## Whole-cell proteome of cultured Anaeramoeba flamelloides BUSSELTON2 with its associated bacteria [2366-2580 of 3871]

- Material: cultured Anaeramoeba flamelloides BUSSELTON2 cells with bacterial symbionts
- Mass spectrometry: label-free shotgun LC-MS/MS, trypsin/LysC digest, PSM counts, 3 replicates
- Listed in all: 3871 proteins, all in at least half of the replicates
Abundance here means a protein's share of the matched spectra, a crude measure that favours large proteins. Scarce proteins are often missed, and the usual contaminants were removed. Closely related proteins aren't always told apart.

Pi-3 kinase (M0812_00104): 76 ppm; MAG: hydrogenase iron-sulfur subunit (WDP86075.1) from Desulfobacter sp.: 76 ppm; S-adenosylmethionine synthase (M0812_20340): 76 ppm; Camp-binding protein 1-related (M0812_19006): 76 ppm; Farnesylcysteine lyase (M0812_09923): 76 ppm; Small rab-related gtpase (M0812_18850): 76 ppm; UBIQUITIN-40S ribosomal protein S31 (M0812_28774): 75 ppm; Guanine nucleotide-binding protein g(O) subunit alpha (M0812_00215): 75 ppm; Ankyrin repeat-containing protein (M0812_30112): 75 ppm; MAG: ferritin-like domain-containing protein (WDP87646.1) from Desulfobacter sp.: 75 ppm; MAG: rod shape-determining protein (WDP86740.1) from Desulfobacter sp.: 75 ppm; Large ribosomal subunit protein eL22 (M0812_02721): 75 ppm; Lyase (M0812_09008): 75 ppm.
Mevalonate kinase (M0812_22229): 75 ppm; Mitochondrial processing peptidase (M0812_16486): 75 ppm; MAG: S41 family peptidase (WDP84964.1) from Desulfobacter sp.: 75 ppm; MAG: histidinol dehydrogenase (WDP87901.1) from Desulfobacter sp.: 75 ppm; BTB domain-containing protein (M0812_18146): 75 ppm; E2 ubiquitin-conjugating enzyme (M0812_19370): 75 ppm; Uncharacterized protein (M0812_10273): 75 ppm; E3 isg15--protein ligase herc5 (M0812_14747): 75 ppm; Vasodilator-stimulated phosphoprotein (M0812_14121): 75 ppm; Ankyrin repeat (M0812_12960): 75 ppm; Calcyclin-binding protein (M0812_14909): 75 ppm; MAG: FAD/NAD(P)-binding protein (WDP86027.1) from Desulfobacter sp.: 74 ppm; V-type proton atpase subunit h (M0812_19593): 74 ppm.
Syntaxin-51-related (M0812_06928): 74 ppm; Leucine-rich repeat-containing (M0812_15337): 74 ppm; alpha-amylase (M0812_17188): 74 ppm; D-lactate dehydrogenase (cytochrome) (M0812_06098): 74 ppm; Karyopherin (Importin) beta (M0812_24224): 74 ppm; Acyltransferase-like (M0812_15846): 74 ppm; Glycine cleavage system H protein (M0812_13716): 74 ppm; Uncharacterized protein (M0812_25923): 74 ppm; Er ubiquitin family protein (M0812_23337): 73 ppm; MAG: hypothetical protein HUN05_04150 (WDP84438.1) from Desulfobacter sp.: 73 ppm; Abc transporter g family member (M0812_13262): 73 ppm; MAG: ABC transporter ATP-binding protein (WDP84234.1) from Desulfobacter sp.: 73 ppm; Guanine nucleotide-binding protein g(O) subunit alpha (M0812_06471): 73 ppm.
Anthrax toxin receptor-like (M0812_01582): 73 ppm; MAG: PFL family protein (WDP86447.1) from Desulfobacter sp.: 73 ppm; Autotransporter domain-containing protein (M0812_06186): 73 ppm; Ras and ef-hand domain-containing protein (M0812_21363): 73 ppm; MAG: 30S ribosomal protein S8 (WDP87177.1) from Desulfobacter sp.: 73 ppm; Uncharacterized protein (M0812_06615): 73 ppm; Protein myg1 (M0812_20955): 73 ppm; MAG: hypothetical protein HUN05_11585 (WDP85691.1) from Desulfobacter sp.: 73 ppm; Peptidase s45 penicillin amidase (M0812_28177): 72 ppm; Aaa-type atpase family protein-related (M0812_16992): 72 ppm; MAG: response regulator (WDP86760.1) from Desulfobacter sp.: 72 ppm; Pseudouridylate synthase 7 (M0812_01223): 72 ppm; Large proline-rich protein bag6 (M0812_00251): 72 ppm.
Troponin (M0812_26877): 72 ppm; High mobility group protein dsp1 (M0812_06191): 72 ppm; Regulator of chromosome condensation (M0812_24987): 72 ppm; Tubulin--tyrosine ligase-like protein (M0812_07132): 72 ppm; Pantothenate kinase (M0812_10606): 72 ppm; UBC core domain-containing protein (M0812_06972): 72 ppm; Replication protein a-related (M0812_01453): 72 ppm; Selenocysteine lyase (M0812_25739): 72 ppm; Uncharacterized protein (M0812_11258): 72 ppm; D-lactate dehydrogenase (cytochrome) (M0812_00306): 72 ppm; Calcineurin b (M0812_29713): 72 ppm; MAG: phosphoglycerate dehydrogenase (WDP86396.1) from Desulfobacter sp.: 72 ppm; Heat shock protein (M0812_07947): 72 ppm.
MAG: hydroxymethylbilane synthase (WDP87145.1) from Desulfobacter sp.: 72 ppm; Ras guanine nucleotide exchange factor a (M0812_14904): 72 ppm; Histone H3-like centromeric protein a (M0812_28254): 71 ppm; Costars family protein abracl (M0812_02305): 71 ppm; Ab hydrolase superfamily protein c4a8.06c (M0812_03355): 71 ppm; A-Kinase Anchoring Protein 17A (M0812_04853): 71 ppm; Exported protein-related (M0812_11687): 71 ppm; Low-affinity phosphate transporter pho91 (M0812_27717): 71 ppm; Golgi apparatus membrane protein tvp15 (M0812_00282): 71 ppm; Calnexin 14d-related (M0812_25376): 71 ppm; Secondary thiamine-phosphate synthase enzyme (M0812_18152): 70 ppm; Serine/threonine-protein phosphatase 2a 65 kDa regulatory subunit a beta isoform (M0812_28682): 70 ppm; Acyloxyacyl hydrolase (M0812_18749): 70 ppm.
MAG: polysulfide reductase NrfD (WDP86171.1) from Desulfobacter sp.: 70 ppm; 2-hydroxyacid dehydrogenase (M0812_19153): 70 ppm; Dystroglycan isoform d (M0812_15907): 70 ppm; Signal peptidase complex catalytic subunit SEC11 (M0812_08163): 70 ppm; Long-chain-fatty-acid--coa ligase (M0812_16329): 70 ppm; Ankyrin repeat-containing protein (M0812_22761): 70 ppm; Ras and ef-hand domain-containing protein (M0812_14597): 70 ppm; Transcription initiation factor tfiid subunit (M0812_08880): 69 ppm; Myb-like protein x (M0812_00248): 69 ppm; Clathrin light chain (M0812_22972): 69 ppm; TH1 domain-containing protein (M0812_17130): 69 ppm; 2-hydroxyacid dehydrogenase (M0812_03726): 69 ppm; MAG: IscA/HesB family protein (WDP88120.1) from Desulfobacter sp.: 69 ppm.
RNA-binding protein (M0812_06917): 69 ppm; Adp-ribosylation factor (M0812_16398): 69 ppm; Nucleic acid binding protein (M0812_21310): 69 ppm; Sec24-related protein (M0812_17709): 69 ppm; Myb-binding protein 1a family member (M0812_29987): 69 ppm; Arsenite methyltransferase (M0812_08788): 69 ppm; Peptidase C39-like domain-containing protein (M0812_15436): 69 ppm; MAG: sirohydrochlorin cobaltochelatase (WDP88107.1) from Desulfobacter sp.: 68 ppm; Lyase (M0812_01789): 68 ppm; Ribosome maturation protein SBDS (M0812_06264): 68 ppm; Yth domain-containing protein 1 isoform x1 (M0812_16231): 68 ppm; DNA-directed RNA polymerase subunit (M0812_05608): 68 ppm; Lupus la protein (M0812_01281): 68 ppm.
Rho/rac/cdc gtpase-activating protein (M0812_04331): 68 ppm; Clip-associating protein (M0812_16969): 68 ppm; BTB domain-containing protein (M0812_00027): 68 ppm; Fip1-like 1 protein (M0812_15549): 68 ppm; Pep-cterm sorting domain-containing protein (M0812_19330): 68 ppm; MAG: nucleoside-diphosphate kinase (WDP86872.1) from Desulfobacter sp.: 68 ppm; Btk-binding protein-related (M0812_23354): 67 ppm; B30.2/SPRY domain-containing protein (M0812_14002): 67 ppm; Rho gtpase activation protein (M0812_27768): 67 ppm; Dynein light chain (M0812_18807): 67 ppm; Paxillin-b (M0812_02775): 67 ppm; Spry domain-containing socs box protein (M0812_07327): 67 ppm; Uncharacterized protein (M0812_27984): 67 ppm.
Nuclear protein localization (M0812_24200): 67 ppm; MD-2-related lipid-recognition domain-containing protein (M0812_21296): 66 ppm; Phosphatase 2c (M0812_11513): 66 ppm; MAG: phosphoribosylamine--glycine ligase (WDP85360.1) from Desulfobacter sp.: 66 ppm; Ras-like protein rasb (M0812_18208): 66 ppm; Nucleoplasmin-like domain-containing protein (M0812_02566): 66 ppm; V-type proton ATPase subunit F (M0812_07413): 66 ppm; Nucleoside diphosphate kinase (M0812_17594): 66 ppm; MAG: aldehyde dehydrogenase family protein (WDP83809.1) from Desulfobacter sp.: 66 ppm; Ras-related protein Rab-1 (M0812_14454): 66 ppm; Clathrin light chain (M0812_16078): 66 ppm; Ras-related protein rab-2a (M0812_17827): 66 ppm; Choline transporter-like protein (M0812_23925): 66 ppm.
Inorganic pyrophosphatase (M0812_01351): 65 ppm; Eukaryotic peptide chain release factor subunit 1 (M0812_00761): 65 ppm; MAG: histidinol-phosphate transaminase (WDP86185.1) from Desulfobacter sp.: 65 ppm; fumarate reductase (NADH) (M0812_06574): 65 ppm; Serine/threonine-protein kinase (M0812_26607): 65 ppm; MAG: hypothetical protein HUN05_14470 (WDP86182.1) from Desulfobacter sp.: 65 ppm; Elongator complex protein 1 (M0812_27108): 65 ppm; Ankyrin repeat-containing protein (M0812_15605): 65 ppm; Gtpase-activating protein bem3 (M0812_08467): 65 ppm; Cathepsin l1 (M0812_28995): 65 ppm; Glutamine synthetase (M0812_15779): 65 ppm; Inosine triphosphate pyrophosphatase (M0812_07531): 65 ppm; Sec23/Sec24 trunk domain-containing protein (M0812_21869): 65 ppm.
Nucleic acid binding protein (M0812_15080): 64 ppm; Calcium binding protein (M0812_11120): 64 ppm; FAD-dependent oxidoreductase domain-containing protein 1 (M0812_09941): 64 ppm; Thioesterase (M0812_20185): 64 ppm; MAG: DUF4340 domain-containing protein (WDP85498.1) from Desulfobacter sp.: 64 ppm; Ras-like protein (M0812_13010): 64 ppm; Uncharacterized protein (M0812_13385): 64 ppm; Proteasome adapter and scaffold protein ecm29 (M0812_01236): 64 ppm; Uncharacterized protein (M0812_22072): 64 ppm; dolichyl-phosphate beta-glucosyltransferase (M0812_12998): 64 ppm; Dd-gdca protein (M0812_25215): 64 ppm; Protein transport protein SEC23 (M0812_14558): 64 ppm; Sodium/calcium exchanger ncl (M0812_27299): 63 ppm.
MAG: 2-oxoacid:acceptor oxidoreductase family protein (WDP86999.1) from Desulfobacter sp.: 63 ppm; MAG: 4Fe-4S dicluster domain-containing protein (WDP86028.1) from Desulfobacter sp.: 63 ppm; MAG: ribosome-associated translation inhibitor RaiA (WDP86619.1) from Desulfobacter sp.: 63 ppm; Lysophosphatidic acid phosphatase type (M0812_15071): 63 ppm; Metallothionein (M0812_19111): 63 ppm; Btk-binding protein-related (M0812_03695): 63 ppm; Vacuolar protein sorting-associated protein 11 homolog (M0812_00044): 63 ppm; MAG: translation initiation factor IF-3 (WDP84593.1) from Desulfobacter sp.: 63 ppm; Inner membrane protein yaah (M0812_04473): 63 ppm; Carrier protein (M0812_21722): 63 ppm; Transmembrane emp24 domain-containing protein (M0812_04753): 63 ppm; Probable ATP-dependent 6-phosphofructokinase (M0812_26499): 63 ppm; Thioredoxin (M0812_20689): 63 ppm.
Uncharacterized protein (M0812_17414): 63 ppm; Protein sec13 (M0812_09371): 63 ppm; Cell number regulator (M0812_13807): 63 ppm; EGF-like domain-containing protein (M0812_27711): 63 ppm; MAG: transporter substrate-binding domain-containing protein (WDP86495.1) from Desulfobacter sp.: 63 ppm; Ras-like protein (M0812_24381): 62 ppm; MAG: (Fe-S)-binding protein (WDP86111.1) from Desulfobacter sp.: 62 ppm; Ras di-ras and rheb family members of small gtpase superfamily (M0812_20777): 62 ppm; Glycoprotein glucosyltransferase (M0812_19077): 62 ppm; Uncharacterized protein (M0812_11001): 62 ppm; Uncharacterized protein (M0812_10046): 62 ppm; Replication protein a-related (M0812_25886): 62 ppm; N(Alpha)-acetyltransferase 15/16 isoform a (M0812_27962): 62 ppm.
Peptidyl-prolyl cis-trans isomerase cyp63 (M0812_02603): 62 ppm; Mitoferrin-1-related (M0812_26591): 62 ppm; Peptidase c45 (M0812_08314): 62 ppm; MAG: 50S ribosomal protein L29 (WDP88161.1) from Desulfobacter sp.: 61 ppm; Peptidase t (M0812_13856): 61 ppm; Ubiquitin carboxyl-terminal hydrolase (M0812_28388): 61 ppm; Stress response protein nst1 (M0812_19452): 61 ppm; Eukaryotic translation initiation factor 2 subunit (M0812_17478): 61 ppm; Probable quinone oxidoreductase (M0812_26888): 61 ppm; ER membrane protein complex subunit 1 (M0812_17032): 61 ppm; Thioredoxin like (M0812_07701): 61 ppm; MAG: acetyl-CoA hydrolase (WDP85189.1) from Desulfobacter sp.: 61 ppm; B box-type domain-containing protein (M0812_17395): 61 ppm.
MAG: adenylosuccinate lyase (WDP85984.1) from Desulfobacter sp.: 61 ppm; MAG: lactate utilization protein (WDP86652.1) from Desulfobacter sp.: 61 ppm; H/ACA ribonucleoprotein complex subunit 2 (M0812_01593): 61 ppm; dynamin GTPase (M0812_24845): 61 ppm; Osmc family protein (M0812_21424): 61 ppm; Cullin-1 (M0812_01213): 61 ppm; Prefoldin subunit (M0812_00919): 61 ppm; Eukaryotic translation initiation factor 3 subunit h (M0812_00367): 60 ppm; Morn repeat-containing protein (M0812_00494): 60 ppm; Claret isoform a (M0812_23605): 60 ppm; Protein disulfide-isomerase a6 (M0812_01283): 60 ppm; Mitochondrial import inner membrane translocase subunit (M0812_14156): 60 ppm; MAG: hypothetical protein HUN05_12240 (WDP85805.1) from Desulfobacter sp.: 60 ppm.
Lipopolysaccharide assembly protein b (M0812_00327): 60 ppm; High mobility group protein dsp1 (M0812_12244): 60 ppm; MAG: IS4 family transposase (WDP88182.1) from Desulfobacter sp.: 60 ppm; Defective in cullin neddylation protein (M0812_21155): 60 ppm; Structural maintenance of chromosomes protein (M0812_01851): 60 ppm; MAG: FAD-dependent oxidoreductase (WDP87303.1) from Desulfobacter sp.: 60 ppm; D-isomer specific 2-hydroxyacid dehydrogenase NAD-binding domain-containing protein (M0812_17651): 60 ppm.